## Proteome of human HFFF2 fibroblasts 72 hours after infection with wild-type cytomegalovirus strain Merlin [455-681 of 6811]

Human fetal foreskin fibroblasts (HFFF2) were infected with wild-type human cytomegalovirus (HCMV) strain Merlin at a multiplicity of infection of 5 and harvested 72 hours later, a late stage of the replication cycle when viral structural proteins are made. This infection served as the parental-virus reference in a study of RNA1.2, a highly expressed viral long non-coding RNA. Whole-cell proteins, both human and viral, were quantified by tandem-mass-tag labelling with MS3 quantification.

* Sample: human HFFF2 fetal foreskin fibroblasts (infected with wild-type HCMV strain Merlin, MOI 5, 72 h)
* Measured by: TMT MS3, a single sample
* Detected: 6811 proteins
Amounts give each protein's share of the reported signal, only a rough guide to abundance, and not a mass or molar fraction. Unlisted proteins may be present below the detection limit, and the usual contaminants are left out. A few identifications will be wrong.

| rank | gene name | protein | organism | share (%) |
| --- | --- | --- | --- | --- |
| 455 | NOLC1 | Nucleolar and coiled-body phosphoprotein 1 | Homo sapiens | 0.045 |
| 456 | IDH1 | Isocitrate dehydrogenase [NADP] cytoplasmic | Homo sapiens | 0.045 |
| 457 | TLN2 | Talin-2 | Homo sapiens | 0.045 |
| 458 | RPS11 | Small ribosomal subunit protein uS17 | Homo sapiens | 0.045 |
| 459 | TES | Testin | Homo sapiens | 0.045 |
| 460 | CYFIP1 | Cytoplasmic FMR1-interacting protein 1 | Homo sapiens | 0.045 |
| 461 | MYBBP1A | Myb-binding protein 1A | Homo sapiens | 0.045 |
| 462 | RPS18 | Small ribosomal subunit protein uS13 | Homo sapiens | 0.045 |
| 463 | EIF3D | Eukaryotic translation initiation factor 3 subunit D | Homo sapiens | 0.045 |
| 464 | TNKS1BP1 | 182 kDa tankyrase-1-binding protein | Homo sapiens | 0.045 |
| 465 | EHD1 | EH domain-containing protein 1 | Homo sapiens | 0.044 |
| 466 | RNF213 | E3 ubiquitin-protein ligase RNF213 | Homo sapiens | 0.044 |
| 467 | USP14 | Ubiquitin carboxyl-terminal hydrolase 14 | Homo sapiens | 0.044 |
| 468 | HSPA4L | Heat shock 70 kDa protein 4L | Homo sapiens | 0.044 |
| 469 | PSMC1 | 26S proteasome regulatory subunit 4 | Homo sapiens | 0.044 |
| 470 | AFDN | Afadin | Homo sapiens | 0.044 |
| 471 | SF3A1 | Splicing factor 3A subunit 1 | Homo sapiens | 0.044 |
| 472 | UL48 | Large tegument protein deneddylase | Human cytomegalovirus | 0.044 |
| 473 | THOP1 | Thimet oligopeptidase | Homo sapiens | 0.044 |
| 474 | PGM1 | Phosphoglucomutase-1 | Homo sapiens | 0.044 |
| 475 | FH | Fumarate hydratase, mitochondrial | Homo sapiens | 0.044 |
| 476 | PHB1 | Prohibitin 1 | Homo sapiens | 0.044 |
| 477 | NASP | Nuclear autoantigenic sperm protein | Homo sapiens | 0.044 |
| 478 | RPA1 | Replication protein A 70 kDa DNA-binding subunit | Homo sapiens | 0.044 |
| 479 | EIF2S3 | Eukaryotic translation initiation factor 2 subunit 3 | Homo sapiens | 0.044 |
| 480 | RNPEP | Aminopeptidase B | Homo sapiens | 0.044 |
| 481 | IGF2R | Cation-independent mannose-6-phosphate receptor | Homo sapiens | 0.044 |
| 482 | PREP | Prolyl endopeptidase | Homo sapiens | 0.044 |
| 483 | ABCF1 | ATP-binding cassette sub-family F member 1 | Homo sapiens | 0.044 |
| 484 | ABCE1 | ATP-binding cassette sub-family E member 1 | Homo sapiens | 0.044 |
| 485 | CNOT1 | CCR4-NOT transcription complex subunit 1 | Homo sapiens | 0.044 |
| 486 | THRAP3 | Thyroid hormone receptor-associated protein 3 | Homo sapiens | 0.044 |
| 487 | SEC24D | Protein transport protein Sec24D | Homo sapiens | 0.044 |
| 488 | OLA1 | Obg-like ATPase 1 | Homo sapiens | 0.044 |
| 489 | SMC1A | Structural maintenance of chromosomes protein 1A | Homo sapiens | 0.043 |
| 490 | RPN2 | Dolichyl-diphosphooligosaccharide--protein glycosyltransferase subunit 2 | Homo sapiens | 0.043 |
| 491 | CTNNA1 | Catenin alpha-1 | Homo sapiens | 0.043 |
| 492 | RIGI | Antiviral innate immune response receptor RIG-I | Homo sapiens | 0.043 |
| 493 | EIF5 | Eukaryotic translation initiation factor 5 | Homo sapiens | 0.043 |
| 494 | SEC23IP | SEC23-interacting protein | Homo sapiens | 0.043 |
| 495 | DBN1 | Drebrin | Homo sapiens | 0.043 |
| 496 | DNAJC3 | DnaJ homolog subfamily C member 3 | Homo sapiens | 0.043 |
| 497 | NUP98 | Nuclear pore complex protein Nup98-Nup96 | Homo sapiens | 0.043 |
| 498 | YBX1 | Y-box-binding protein 1 | Homo sapiens | 0.043 |
| 499 | MARS1 | Methionine--tRNA ligase, cytoplasmic | Homo sapiens | 0.043 |
| 500 | EPB41L2 | Band 4.1-like protein 2 | Homo sapiens | 0.043 |
| 501 | IFIT3 | Interferon-induced protein with tetratricopeptide repeats 3 | Homo sapiens | 0.043 |
| 502 | CTSD | Cathepsin D | Homo sapiens | 0.043 |
| 503 | SRRT | Serrate RNA effector molecule homolog | Homo sapiens | 0.042 |
| 504 | AP2A2 | AP-2 complex subunit alpha-2 | Homo sapiens | 0.042 |
| 505 | MCM3 | DNA replication licensing factor MCM3 | Homo sapiens | 0.042 |
| 506 | CTNND1 | Catenin delta-1 | Homo sapiens | 0.042 |
| 507 | RPL23 | Large ribosomal subunit protein uL14 | Homo sapiens | 0.042 |
| 508 | HNRNPDL | Heterogeneous nuclear ribonucleoprotein D-like | Homo sapiens | 0.042 |
| 509 | DDX46 | Probable ATP-dependent RNA helicase DDX46 | Homo sapiens | 0.042 |
| 510 | RPL9 | Large ribosomal subunit protein uL6 | Homo sapiens | 0.042 |
| 511 | CCAR2 | Cell cycle and apoptosis regulator protein 2 | Homo sapiens | 0.042 |
| 512 | SSB | Lupus La protein | Homo sapiens | 0.042 |
| 513 | GSTP1 | Glutathione S-transferase P | Homo sapiens | 0.042 |
| 514 | PSMA4 | Proteasome subunit alpha type-4 | Homo sapiens | 0.042 |
| 515 | DLD | Dihydrolipoyl dehydrogenase, mitochondrial | Homo sapiens | 0.042 |
| 516 | NUP155 | Nuclear pore complex protein Nup155 | Homo sapiens | 0.042 |
| 517 | RPS12 | Small ribosomal subunit protein eS12 | Homo sapiens | 0.042 |
| 518 | STMN1 | Stathmin | Homo sapiens | 0.042 |
| 519 | ENO2 | Gamma-enolase | Homo sapiens | 0.042 |
| 520 | MAP2K2 | Dual specificity mitogen-activated protein kinase kinase 2 | Homo sapiens | 0.042 |
| 521 | ARHGEF2 | Rho guanine nucleotide exchange factor 2 | Homo sapiens | 0.042 |
| 522 | ATP6V1A | V-type proton ATPase catalytic subunit A | Homo sapiens | 0.042 |
| 523 | LASP1 | LIM and SH3 domain protein 1 | Homo sapiens | 0.042 |
| 524 | EML4 | Echinoderm microtubule-associated protein-like 4 | Homo sapiens | 0.042 |
| 525 | MFGE8 | Lactadherin | Homo sapiens | 0.042 |
| 526 | NUP93 | Nuclear pore complex protein Nup93 | Homo sapiens | 0.042 |
| 527 | RAN | GTP-binding nuclear protein Ran | Homo sapiens | 0.042 |
| 528 | SPAG9 | C-Jun-amino-terminal kinase-interacting protein 4 | Homo sapiens | 0.041 |
| 529 | PRMT1 | Protein arginine N-methyltransferase 1 | Homo sapiens | 0.041 |
| 530 | IFIT1 | Antiviral innate immune response effector IFIT1 | Homo sapiens | 0.041 |
| 531 | SRP68 | Signal recognition particle subunit SRP68 | Homo sapiens | 0.041 |
| 532 | COX4I1 | Cytochrome c oxidase subunit 4 isoform 1, mitochondrial | Homo sapiens | 0.041 |
| 533 | TRX2 | Triplex capsid protein 2 | Human cytomegalovirus | 0.041 |
| 534 | gB | Envelope glycoprotein B | Human cytomegalovirus | 0.041 |
| 535 | NUMA1 | Nuclear mitotic apparatus protein 1 | Homo sapiens | 0.041 |
| 536 | RO60 | RNA-binding protein RO60 | Homo sapiens | 0.041 |
| 537 | PSME1 | Proteasome activator complex subunit 1 | Homo sapiens | 0.041 |
| 538 | RPL14 | Large ribosomal subunit protein eL14 | Homo sapiens | 0.041 |
| 539 | TRAP1 | Heat shock protein 75 kDa, mitochondrial | Homo sapiens | 0.041 |
| 540 | SYNE1 | Nesprin-1 | Homo sapiens | 0.041 |
| 541 | ETF1 | Eukaryotic peptide chain release factor subunit 1 | Homo sapiens | 0.041 |
| 542 | RPL13 | Large ribosomal subunit protein eL13 | Homo sapiens | 0.041 |
| 543 | RPS8 | Small ribosomal subunit protein eS8 | Homo sapiens | 0.041 |
| 544 | AP3D1 | AP-3 complex subunit delta-1 | Homo sapiens | 0.041 |
| 545 | QARS1 | Glutamine--tRNA ligase | Homo sapiens | 0.041 |
| 546 | MTHFD2 | Bifunctional methylenetetrahydrofolate dehydrogenase/cyclohydrolase, mitochondrial | Homo sapiens | 0.041 |
| 547 | LUZP1 | Leucine zipper protein 1 | Homo sapiens | 0.041 |
| 548 | EEF1D | Elongation factor 1-delta | Homo sapiens | 0.04 |
| 549 | LAMB1 | Laminin subunit beta-1 | Homo sapiens | 0.04 |
| 550 | PLAA | Phospholipase A-2-activating protein | Homo sapiens | 0.04 |
| 551 | COL12A1 | Collagen alpha-1(XII) chain | Homo sapiens | 0.04 |
| 552 | PRPF6 | Pre-mRNA-processing factor 6 | Homo sapiens | 0.04 |
| 553 | UL97 | Serine/threonine protein kinase UL97 | Human cytomegalovirus | 0.04 |
| 554 | PDS5B | Sister chromatid cohesion protein PDS5 homolog B | Homo sapiens | 0.04 |
| 555 | HELI | DNA replication helicase | Human cytomegalovirus | 0.04 |
| 556 | COX5B | Cytochrome c oxidase subunit 5B, mitochondrial | Homo sapiens | 0.04 |
| 557 | IPO7 | Importin-7 | Homo sapiens | 0.04 |
| 558 | TRS1 | Protein TRS1 | Human cytomegalovirus | 0.039 |
| 559 | ASPH | Aspartyl/asparaginyl beta-hydroxylase | Homo sapiens | 0.039 |
| 560 | CAPRIN1 | Caprin-1 | Homo sapiens | 0.039 |
| 561 | ABCD3 | ATP-binding cassette sub-family D member 3 | Homo sapiens | 0.039 |
| 562 | MAPK1 | Mitogen-activated protein kinase 1 | Homo sapiens | 0.039 |
| 563 | HNRNPC | Heterogeneous nuclear ribonucleoproteins C1/C2 | Homo sapiens | 0.039 |
| 564 | DNAJC13 | DnaJ homolog subfamily C member 13 | Homo sapiens | 0.039 |
| 565 | RPS13 | Small ribosomal subunit protein uS15 | Homo sapiens | 0.039 |
| 566 | EIF2A | Eukaryotic translation initiation factor 2A | Homo sapiens | 0.039 |
| 567 | P3H1 | Prolyl 3-hydroxylase 1 | Homo sapiens | 0.039 |
| 568 | GLOD4 | Glyoxalase domain-containing protein 4 | Homo sapiens | 0.039 |
| 569 | USP5 | Ubiquitin carboxyl-terminal hydrolase 5 | Homo sapiens | 0.039 |
| 570 | NCKAP1 | Nck-associated protein 1 | Homo sapiens | 0.039 |
| 571 | RAI14 | Ankycorbin | Homo sapiens | 0.039 |
| 572 | USP9X | Ubiquitin carboxyl-terminal hydrolase 9X | Homo sapiens | 0.039 |
| 573 | EIF3E | Eukaryotic translation initiation factor 3 subunit E | Homo sapiens | 0.039 |
| 574 | MYL6 | Myosin light polypeptide 6 | Homo sapiens | 0.039 |
| 575 | PPA1 | Inorganic pyrophosphatase | Homo sapiens | 0.039 |
| 576 | NUP205 | Nuclear pore complex protein Nup205 | Homo sapiens | 0.039 |
| 577 | EIF4A3 | Eukaryotic initiation factor 4A-III | Homo sapiens | 0.039 |
| 578 | SUPT6H | Transcription elongation factor SPT6 | Homo sapiens | 0.039 |
| 579 | P4HA2 | Prolyl 4-hydroxylase subunit alpha-2 | Homo sapiens | 0.039 |
| 580 | CNP | 2',3'-cyclic-nucleotide 3'-phosphodiesterase | Homo sapiens | 0.038 |
| 581 | RPL29 | Large ribosomal subunit protein eL29 | Homo sapiens | 0.038 |
| 582 | ACOT7 | Cytosolic acyl coenzyme A thioester hydrolase | Homo sapiens | 0.038 |
| 583 | PNPT1 | Polyribonucleotide nucleotidyltransferase 1, mitochondrial | Homo sapiens | 0.038 |
| 584 | NOP2 | 28S rRNA (cytosine(4447)-C(5))-methyltransferase | Homo sapiens | 0.038 |
| 585 | PCK2 | Phosphoenolpyruvate carboxykinase [GTP], mitochondrial | Homo sapiens | 0.038 |
| 586 | RPS7 | Small ribosomal subunit protein eS7 | Homo sapiens | 0.038 |
| 587 | NOMO1 | BOS complex subunit NOMO1 | Homo sapiens | 0.038 |
| 588 | GALNT2 | Polypeptide N-acetylgalactosaminyltransferase 2 | Homo sapiens | 0.038 |
| 589 | DOCK7 | Dedicator of cytokinesis protein 7 | Homo sapiens | 0.038 |
| 590 | ANXA4 | Annexin A4 | Homo sapiens | 0.038 |
| 591 | IARS2 | Isoleucine--tRNA ligase, mitochondrial | Homo sapiens | 0.038 |
| 592 | OAS3 | 2'-5'-oligoadenylate synthase 3 | Homo sapiens | 0.038 |
| 593 | NOP56 | Nucleolar protein 56 | Homo sapiens | 0.038 |
| 594 | DDX19A | ATP-dependent RNA helicase DDX19A | Homo sapiens | 0.038 |
| 595 | SRP54 | Signal recognition particle subunit SRP54 | Homo sapiens | 0.038 |
| 596 | RNH1 | Ribonuclease inhibitor | Homo sapiens | 0.038 |
| 597 | ESYT1 | Extended synaptotagmin-1 | Homo sapiens | 0.038 |
| 598 | AP1G1 | AP-1 complex subunit gamma-1 | Homo sapiens | 0.038 |
| 599 | GRPEL1 | GrpE protein homolog 1, mitochondrial | Homo sapiens | 0.037 |
| 600 | PRDX6 | Peroxiredoxin-6 | Homo sapiens | 0.037 |
| 601 | TWF1 | Twinfilin-1 | Homo sapiens | 0.037 |
| 602 | PAFAH1B1 | Platelet-activating factor acetylhydrolase IB subunit beta | Homo sapiens | 0.037 |
| 603 | ASNS | Asparagine synthetase [glutamine-hydrolyzing] | Homo sapiens | 0.037 |
| 604 | VPS13C | Intermembrane lipid transfer protein VPS13C | Homo sapiens | 0.037 |
| 605 | S100A10 | Protein S100-A10 | Homo sapiens | 0.037 |
| 606 | OSBP | Oxysterol-binding protein 1 | Homo sapiens | 0.037 |
| 607 | RPL27 | Large ribosomal subunit protein eL27 | Homo sapiens | 0.037 |
| 608 | H3C1 | Histone H3.1 | Homo sapiens | 0.037 |
| 609 | PSMA5 | Proteasome subunit alpha type-5 | Homo sapiens | 0.037 |
| 610 | SWAP70 | Switch-associated protein 70 | Homo sapiens | 0.037 |
| 611 | EIF3I | Eukaryotic translation initiation factor 3 subunit I | Homo sapiens | 0.037 |
| 612 | PABPC4 | Polyadenylate-binding protein 4 | Homo sapiens | 0.037 |
| 613 | MTA2 | Metastasis-associated protein MTA2 | Homo sapiens | 0.037 |
| 614 | BAG3 | BAG family molecular chaperone regulator 3 | Homo sapiens | 0.037 |
| 615 | AKR1B1 | Aldo-keto reductase family 1 member B1 | Homo sapiens | 0.037 |
| 616 | DNAJA2 | DnaJ homolog subfamily A member 2 | Homo sapiens | 0.037 |
| 617 | NUCB2 | Nucleobindin-2 | Homo sapiens | 0.037 |
| 618 | ACSL4 | Long-chain-fatty-acid--CoA ligase 4 | Homo sapiens | 0.037 |
| 619 | DHX29 | ATP-dependent RNA helicase DHX29 | Homo sapiens | 0.037 |
| 620 | IDH3A | Isocitrate dehydrogenase [NAD] subunit alpha, mitochondrial | Homo sapiens | 0.037 |
| 621 | PSMA7 | Proteasome subunit alpha type-7 | Homo sapiens | 0.037 |
| 622 | ROCK1 | Rho-associated protein kinase 1 | Homo sapiens | 0.037 |
| 623 | SEC16A | Protein transport protein Sec16A | Homo sapiens | 0.036 |
| 624 | FERMT2 | Fermitin family homolog 2 | Homo sapiens | 0.036 |
| 625 | EHD2 | EH domain-containing protein 2 | Homo sapiens | 0.036 |
| 626 | EPS15L1 | Epidermal growth factor receptor substrate 15-like 1 | Homo sapiens | 0.036 |
| 627 | MYO1B | Unconventional myosin-Ib | Homo sapiens | 0.036 |
| 628 | ARFGEF2 | Brefeldin A-inhibited guanine nucleotide-exchange protein 2 | Homo sapiens | 0.036 |
| 629 | ACTR3 | Actin-related protein 3 | Homo sapiens | 0.036 |
| 630 | TOP2B | DNA topoisomerase 2-beta | Homo sapiens | 0.036 |
| 631 | LIMA1 | LIM domain and actin-binding protein 1 | Homo sapiens | 0.036 |
| 632 | GSTM3 | Glutathione S-transferase Mu 3 | Homo sapiens | 0.036 |
| 633 | MANF | Mesencephalic astrocyte-derived neurotrophic factor | Homo sapiens | 0.036 |
| 634 | PLOD2 | Procollagen-lysine,2-oxoglutarate 5-dioxygenase 2 | Homo sapiens | 0.036 |
| 635 | RPL15 | Large ribosomal subunit protein eL15 | Homo sapiens | 0.036 |
| 636 | SLC3A2 | Amino acid transporter heavy chain SLC3A2 | Homo sapiens | 0.036 |
| 637 | HSPG2 | Basement membrane-specific heparan sulfate proteoglycan core protein | Homo sapiens | 0.036 |
| 638 | TRIP11 | Thyroid receptor-interacting protein 11 | Homo sapiens | 0.036 |
| 639 | GOLGA3 | Golgin subfamily A member 3 | Homo sapiens | 0.036 |
| 640 | ALDH9A1 | 4-trimethylaminobutyraldehyde dehydrogenase | Homo sapiens | 0.036 |
| 641 | SMC2 | Structural maintenance of chromosomes protein 2 | Homo sapiens | 0.036 |
| 642 | FXR1 | RNA-binding protein FXR1 | Homo sapiens | 0.036 |
| 643 | MCM5 | DNA replication licensing factor MCM5 | Homo sapiens | 0.036 |
| 644 | IFI16 | Gamma-interferon-inducible protein 16 | Homo sapiens | 0.036 |
| 645 | SEPTIN2 | Septin-2 | Homo sapiens | 0.036 |
| 646 | WARS1 | Tryptophan--tRNA ligase, cytoplasmic | Homo sapiens | 0.036 |
| 647 | ATP6V1B2 | V-type proton ATPase subunit B, brain isoform | Homo sapiens | 0.036 |
| 648 | HIP1R | Huntingtin-interacting protein 1-related protein | Homo sapiens | 0.036 |
| 649 | PSAP | Prosaposin | Homo sapiens | 0.036 |
| 650 | MYO6 | Unconventional myosin-VI | Homo sapiens | 0.035 |
| 651 | HEXB | Beta-hexosaminidase subunit beta | Homo sapiens | 0.035 |
| 652 | IDE | Insulin-degrading enzyme | Homo sapiens | 0.035 |
| 653 | EIF3F | Eukaryotic translation initiation factor 3 subunit F | Homo sapiens | 0.035 |
| 654 | PEPD | Xaa-Pro dipeptidase | Homo sapiens | 0.035 |
| 655 | UFL1 | E3 UFM1-protein ligase 1 | Homo sapiens | 0.035 |
| 656 | RPL19 | Large ribosomal subunit protein eL19 | Homo sapiens | 0.035 |
| 657 | RPL30 | Large ribosomal subunit protein eL30 | Homo sapiens | 0.035 |
| 658 | AP2A1 | AP-2 complex subunit alpha-1 | Homo sapiens | 0.035 |
| 659 | USP47 | Ubiquitin carboxyl-terminal hydrolase 47 | Homo sapiens | 0.035 |
| 660 | MCM2 | DNA replication licensing factor MCM2 | Homo sapiens | 0.035 |
| 661 | PSMA6 | Proteasome subunit alpha type-6 | Homo sapiens | 0.035 |
| 662 | TJP2 | Tight junction protein 2 | Homo sapiens | 0.035 |
| 663 | RPS15A | Small ribosomal subunit protein uS8 | Homo sapiens | 0.035 |
| 664 | PIK3C2A | Phosphatidylinositol 4-phosphate 3-kinase C2 domain-containing subunit alpha | Homo sapiens | 0.035 |
| 665 | NME2 | Nucleoside diphosphate kinase B | Homo sapiens | 0.035 |
| 666 | SMARCA2 | SWI/SNF-related matrix-associated actin-dependent regulator of chromatin subfamily A member 2 | Homo sapiens | 0.035 |
| 667 | UBA2 | SUMO-activating enzyme subunit 2 | Homo sapiens | 0.035 |
| 668 | CC2D1A | Coiled-coil and C2 domain-containing protein 1A | Homo sapiens | 0.035 |
| 669 | CTSA | Lysosomal protective protein | Homo sapiens | 0.035 |
| 670 | CTPS1 | CTP synthase 1 | Homo sapiens | 0.035 |
| 671 | GLG1 | Golgi apparatus protein 1 | Homo sapiens | 0.035 |
| 672 | MON2 | Protein MON2 homolog | Homo sapiens | 0.035 |
| 673 | RPL18 | Large ribosomal subunit protein eL18 | Homo sapiens | 0.035 |
| 674 | AKAP9 | A-kinase anchor protein 9 | Homo sapiens | 0.035 |
| 675 | MYO18A | Unconventional myosin-XVIIIa | Homo sapiens | 0.035 |
| 676 | ACADM | Medium-chain specific acyl-CoA dehydrogenase, mitochondrial | Homo sapiens | 0.034 |
| 677 | RL12 | Uncharacterized protein RL12 | Human cytomegalovirus | 0.034 |
| 678 | SEC23B | Protein transport protein Sec23B | Homo sapiens | 0.034 |
| 679 | CDC5L | Cell division cycle 5-like protein | Homo sapiens | 0.034 |
| 680 | IDH2 | Isocitrate dehydrogenase [NADP], mitochondrial | Homo sapiens | 0.034 |
| 681 | ELAVL1 | ELAV-like protein 1 | Homo sapiens | 0.034 |